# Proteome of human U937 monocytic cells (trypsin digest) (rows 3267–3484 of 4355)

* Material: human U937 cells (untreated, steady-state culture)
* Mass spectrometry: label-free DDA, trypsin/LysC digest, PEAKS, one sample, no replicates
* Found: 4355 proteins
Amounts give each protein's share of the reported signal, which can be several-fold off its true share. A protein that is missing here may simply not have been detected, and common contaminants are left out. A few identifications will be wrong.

rank,gene_name,protein_name,abundance (ppm)
3267,CASP2,Caspase-2,7.4
3268,GABARAPL2,Gamma-aminobutyric acid receptor-associated protein-like 2,7.4
3269,ZNF451,E3 SUMO-protein ligase ZNF451,7.4
3270,GTF3C4,General transcription factor 3C polypeptide 4,7.3
3271,PES1,Pescadillo homolog,7.3
3272,PAXBP1,PAX3- and PAX7-binding protein 1,7.3
3273,HACL1,2-hydroxyacyl-CoA lyase 1,7.3
3274,CDK13,Cyclin-dependent kinase 13,7.3
3275,TSC2,Tuberin,7.3
3276,COP1,E3 ubiquitin-protein ligase COP1,7.3
3277,TMEM65,Transmembrane protein 65,7.3
3278,DRG2,Developmentally-regulated GTP-binding protein 2,7.3
3279,ZFX,Zinc finger X-chromosomal protein,7.2
3280,PHKA2,"Phosphorylase b kinase regulatory subunit alpha, liver isoform",7.2
3281,ING3,Inhibitor of growth protein 3,7.2
3282,FOXP1,Forkhead box protein P1,7.2
3283,CC2D1B,Coiled-coil and C2 domain-containing protein 1B,7.2
3284,NFU1,"NFU1 iron-sulfur cluster scaffold homolog, mitochondrial",7.2
3285,CNNM3,Metal transporter CNNM3,7.2
3286,LDB1,LIM domain-binding protein 1,7.2
3287,PJA2,E3 ubiquitin-protein ligase Praja-2,7.1
3288,PIGN,GPI ethanolamine phosphate transferase 1,7.1
3289,TERF2,Telomeric repeat-binding factor 2,7.1
3290,ST13,Hsc70-interacting protein,7.1
3291,TRAPPC5,Trafficking protein particle complex subunit 5,7.1
3292,ETNK1,Ethanolamine kinase 1,7.1
3293,ERBIN,Erbin,7.1
3294,ZBTB11,Zinc finger and BTB domain-containing protein 11,7.1
3295,SRCAP,Helicase SRCAP,7
3296,AGFG1,Arf-GAP domain and FG repeat-containing protein 1,7
3297,ZNF428,Zinc finger protein 428,7
3298,FSAF1,40S small subunit processome assembly factor 1,7
3299,UBE2Z,Ubiquitin-conjugating enzyme E2 Z,7
3300,CISD3,"CDGSH iron-sulfur domain-containing protein 3, mitochondrial",7
3301,YIPF4,Protein YIPF4,7
3302,MTRES1,Mitochondrial transcription rescue factor 1,7
3303,OXSM,"3-oxoacyl-[acyl-carrier-protein] synthase, mitochondrial",7
3304,TBC1D2B,TBC1 domain family member 2B,7
3305,RGPD2,RANBP2-like and GRIP domain-containing protein 2,7
3306,ISY1,Pre-mRNA-splicing factor ISY1 homolog,7
3307,BTAF1,TATA-binding protein-associated factor 172,7
3308,ISOC1,Isochorismatase domain-containing protein 1,7
3309,PHC2,Polyhomeotic-like protein 2,7
3310,RALY,RNA-binding protein Raly,7
3311,ACBD5,Acyl-CoA-binding domain-containing protein 5,7
3312,TMEM70,"Transmembrane protein 70, mitochondrial",7
3313,CEP97,Centrosomal protein of 97 kDa,6.9
3314,AP1G2,AP-1 complex subunit gamma-like 2,6.9
3315,MRPL24,Large ribosomal subunit protein uL24m,6.9
3316,CHLSN,Protein cholesin,6.9
3317,SUMO1,Small ubiquitin-related modifier 1,6.9
3318,CHCHD6,MICOS complex subunit MIC25,6.9
3319,SIGMAR1,Sigma non-opioid intracellular receptor 1,6.9
3320,KIF14,Kinesin-like protein KIF14,6.9
3321,ZFC3H1,Zinc finger C3H1 domain-containing protein,6.9
3322,VPS52,Vacuolar protein sorting-associated protein 52 homolog,6.9
3323,PEX16,Peroxisomal membrane protein PEX16,6.9
3324,ANKS1A,Ankyrin repeat and SAM domain-containing protein 1A,6.8
3325,MRGBP,MRG/MORF4L-binding protein,6.8
3326,GALNT14,Polypeptide N-acetylgalactosaminyltransferase 14,6.8
3327,CEP350,Centrosome-associated protein 350,6.8
3328,ZNF644,Zinc finger protein 644,6.8
3329,ANKRD54,Ankyrin repeat domain-containing protein 54,6.8
3330,CSPP1,Centrosome and spindle pole-associated protein 1,6.8
3331,WDR83,WD repeat domain-containing protein 83,6.8
3332,EIF2B4,Translation initiation factor eIF2B subunit delta,6.8
3333,CENPS,Centromere protein S,6.8
3334,CDKN2C,Cyclin-dependent kinase 4 inhibitor C,6.8
3335,LONP2,"Lon protease homolog 2, peroxisomal",6.8
3336,RABEPK,Rab9 effector protein with kelch motifs,6.8
3337,MICU2,"Calcium uptake protein 2, mitochondrial",6.7
3338,MT-ATP8,ATP synthase F(0) complex subunit 8,6.7
3339,PPP1R12A,Protein phosphatase 1 regulatory subunit 12A,6.7
3340,FAM76B,Protein FAM76B,6.7
3341,THADA,tRNA (32-2'-O)-methyltransferase regulator THADA,6.7
3342,GTF2H4,General transcription factor IIH subunit 4,6.7
3343,TMEM161A,Transmembrane protein 161A,6.7
3344,EPHB1,Ephrin type-B receptor 1,6.7
3345,GMFB,Glia maturation factor beta,6.7
3346,TTI1,TELO2-interacting protein 1 homolog,6.7
3347,NFS1,Cysteine desulfurase,6.7
3348,PDK3,"[Pyruvate dehydrogenase (acetyl-transferring)] kinase isozyme 3, mitochondrial",6.7
3349,VAV2,Guanine nucleotide exchange factor VAV2,6.7
3350,CCDC22,Coiled-coil domain-containing protein 22,6.7
3351,LIN54,Protein lin-54 homolog,6.7
3352,RABGAP1,Rab GTPase-activating protein 1,6.7
3353,UBE3C,Ubiquitin-protein ligase E3C,6.7
3354,PRNP,Major prion protein,6.7
3355,SMG8,Nonsense-mediated mRNA decay factor SMG8,6.7
3356,DNTTIP1,Deoxynucleotidyltransferase terminal-interacting protein 1,6.6
3357,BAG3,BAG family molecular chaperone regulator 3,6.6
3358,PITPNA,Phosphatidylinositol transfer protein alpha isoform,6.6
3359,RPP30,Ribonuclease P protein subunit p30,6.6
3360,PIK3R2,Phosphatidylinositol 3-kinase regulatory subunit beta,6.6
3361,MYB,Transcriptional activator Myb,6.5
3362,BDH2,Dehydrogenase/reductase SDR family member 6,6.5
3363,DERL1,Derlin-1,6.5
3364,EXOSC3,Exosome complex component RRP40,6.5
3365,VPS13D,Intermembrane lipid transfer protein VPS13D,6.5
3366,UQCR10,Cytochrome b-c1 complex subunit 9,6.5
3367,MAPK14,Mitogen-activated protein kinase 14,6.5
3368,RFT1,Man(5)GlcNAc(2)-PP-dolichol translocation protein RFT1,6.5
3369,HAGH,"Hydroxyacylglutathione hydrolase, mitochondrial",6.5
3370,DUSP23,Dual specificity protein phosphatase 23,6.4
3371,RIN1,Ras and Rab interactor 1,6.4
3372,TAF7,Transcription initiation factor TFIID subunit 7,6.4
3373,PARVB,Beta-parvin,6.4
3374,ANTXR2,Anthrax toxin receptor 2,6.4
3375,RBCK1,RanBP-type and C3HC4-type zinc finger-containing protein 1,6.4
3376,HELLS,Lymphoid-specific helicase,6.4
3377,AKAP13,A-kinase anchor protein 13,6.4
3378,METAP2,Methionine aminopeptidase 2,6.4
3379,KMT2B,Histone-lysine N-methyltransferase 2B,6.4
3380,TUBGCP6,Gamma-tubulin complex component 6,6.4
3381,CFDP1,Craniofacial development protein 1,6.4
3382,N4BP1,NEDD4-binding protein 1,6.4
3383,TACO1,Translational activator of cytochrome c oxidase 1,6.4
3384,UAP1,UDP-N-acetylhexosamine pyrophosphorylase,6.4
3385,UBE2H,Ubiquitin-conjugating enzyme E2 H,6.4
3386,NDC1,Nucleoporin NDC1,6.4
3387,CD53,Leukocyte surface antigen CD53,6.4
3388,SRP19,Signal recognition particle 19 kDa protein,6.4
3389,DCUN1D5,DCN1-like protein 5,6.4
3390,WARS2,"Tryptophan--tRNA ligase, mitochondrial",6.4
3391,CHMP3,Charged multivesicular body protein 3,6.4
3392,NDUFV1,"NADH dehydrogenase [ubiquinone] flavoprotein 1, mitochondrial",6.3
3393,ATAD2,ATPase family AAA domain-containing protein 2,6.3
3394,AGTPBP1,Cytosolic carboxypeptidase 1,6.3
3395,TTC9C,Tetratricopeptide repeat protein 9C,6.3
3396,TRMT5,tRNA (guanine(37)-N(1))-methyltransferase,6.2
3397,FHIP2A,FHF complex subunit HOOK interacting protein 2A,6.2
3398,MRM1,"rRNA methyltransferase 1, mitochondrial",6.2
3399,ALOX5AP,Arachidonate 5-lipoxygenase-activating protein,6.2
3400,RABEP1,Rab GTPase-binding effector protein 1,6.2
3401,RNF181,E3 ubiquitin-protein ligase RNF181,6.2
3402,LRRC8D,Volume-regulated anion channel subunit LRRC8D,6.2
3403,NSMCE2,E3 SUMO-protein ligase NSE2,6.2
3404,ZNG1A,Zinc-regulated GTPase metalloprotein activator 1A,6.2
3405,SRA1,Steroid receptor RNA activator 1,6.2
3406,GPALPP1,GPALPP motifs-containing protein 1,6.2
3407,ETFDH,"Electron transfer flavoprotein-ubiquinone oxidoreductase, mitochondrial",6.1
3408,DDX49,Probable ATP-dependent RNA helicase DDX49,6.1
3409,IFT74,Intraflagellar transport protein 74 homolog,6.1
3410,CDC23,Cell division cycle protein 23 homolog,6.1
3411,CLK3,Dual specificity protein kinase CLK3,6.1
3412,IKBIP,Inhibitor of nuclear factor kappa-B kinase-interacting protein,6.1
3413,RECQL4,ATP-dependent DNA helicase Q4,6.1
3414,GTF3C2,General transcription factor 3C polypeptide 2,6.1
3415,RNF123,E3 ubiquitin-protein ligase RNF123,6.1
3416,RIN3,Ras and Rab interactor 3,6.1
3417,PDCD2,Programmed cell death protein 2,6.1
3418,PIAS1,E3 SUMO-protein ligase PIAS1,6.1
3419,SFN,14-3-3 protein sigma,6.1
3420,ZNF592,Zinc finger protein 592,6.1
3421,ZNRF2,E3 ubiquitin-protein ligase ZNRF2,6.1
3422,MALT1,Mucosa-associated lymphoid tissue lymphoma translocation protein 1,6.1
3423,CUTC,Copper homeostasis protein cutC homolog,6.1
3424,UNCX,Homeobox protein unc-4 homolog,6.1
3425,SPARC,SPARC,6.1
3426,ISG15,Ubiquitin-like protein ISG15,6.1
3427,KRR1,KRR1 small subunit processome component homolog,6.1
3428,JAK1,Tyrosine-protein kinase JAK1,6
3429,CHD8,Chromodomain-helicase-DNA-binding protein 8,6
3430,LSG1,Large subunit GTPase 1 homolog,6
3431,CFAP36,Cilia- and flagella-associated protein 36,6
3432,EXOSC1,Exosome complex component CSL4,6
3433,LYST,Lysosomal-trafficking regulator,6
3434,EXOC7,Exocyst complex component 7,6
3435,OTULINL,Inactive ubiquitin thioesterase OTULINL,6
3436,KIN,DNA/RNA-binding protein KIN17,5.9
3437,HAUS4,HAUS augmin-like complex subunit 4,5.9
3438,GNAZ,Guanine nucleotide-binding protein G(z) subunit alpha,5.9
3439,AKT1S1,Proline-rich AKT1 substrate 1,5.9
3440,COMMD9,COMM domain-containing protein 9,5.9
3441,SRP54,Signal recognition particle subunit SRP54,5.9
3442,FUNDC2,FUN14 domain-containing protein 2,5.9
3443,CLCN7,H(+)/Cl(-) exchange transporter 7,5.9
3444,MGAT1,"Alpha-1,3-mannosyl-glycoprotein 2-beta-N-acetylglucosaminyltransferase",5.9
3445,PPP1R21,Protein phosphatase 1 regulatory subunit 21,5.8
3446,PPP1R12C,Protein phosphatase 1 regulatory subunit 12C,5.8
3447,DOK1,Docking protein 1,5.8
3448,GTPBP10,GTP-binding protein 10,5.8
3449,OSTC,Oligosaccharyltransferase complex subunit OSTC,5.8
3450,CTU2,Cytoplasmic tRNA 2-thiolation protein 2,5.8
3451,ANKZF1,tRNA endonuclease ANKZF1,5.8
3452,SFXN4,Sideroflexin-4,5.8
3453,TTI2,TELO2-interacting protein 2,5.8
3454,SLC44A2,Choline transporter-like protein 2,5.8
3455,NFYB,Nuclear transcription factor Y subunit beta,5.8
3456,CDK12,Cyclin-dependent kinase 12,5.8
3457,UBE2A,Ubiquitin-conjugating enzyme E2 A,5.8
3458,CELF1,CUGBP Elav-like family member 1,5.7
3459,ROMO1,Reactive oxygen species modulator 1,5.7
3460,PLXND1,Plexin-D1,5.7
3461,MAX,Protein max,5.7
3462,ARL6IP4,ADP-ribosylation factor-like protein 6-interacting protein 4,5.7
3463,METTL5,rRNA N(6)-adenosine-methyltransferase METTL5,5.7
3464,TRAPPC6B,Trafficking protein particle complex subunit 6B,5.7
3465,PLD1,Phospholipase D1,5.7
3466,TSC1,Hamartin,5.7
3467,KLC4,Kinesin light chain 4,5.7
3468,DNAJC19,Mitochondrial import inner membrane translocase subunit TIM14,5.7
3469,PPFIA1,Liprin-alpha-1,5.7
3470,ARHGAP11A,Rho GTPase-activating protein 11A,5.7
3471,NTHL1,Endonuclease III-like protein 1,5.7
3472,NHLRC2,NHL repeat-containing protein 2,5.7
3473,FOXJ3,Forkhead box protein J3,5.7
3474,EXOSC8,Exosome complex component RRP43,5.6
3475,ICE2,Little elongation complex subunit 2,5.6
3476,MKRN2,E3 ubiquitin-protein ligase makorin-2,5.6
3477,MRPL16,Large ribosomal subunit protein uL16m,5.6
3478,ORC4,Origin recognition complex subunit 4,5.6
3479,RSRC1,Serine/Arginine-related protein 53,5.6
3480,IBA57,"Iron-sulfur cluster assembly factor IBA57, mitochondrial",5.6
3481,EAPP,E2F-associated phosphoprotein,5.6
3482,GINS4,DNA replication complex GINS protein SLD5,5.6
3483,POLR3D,DNA-directed RNA polymerase III subunit RPC4,5.6
3484,EMILIN2,EMILIN-2,5.6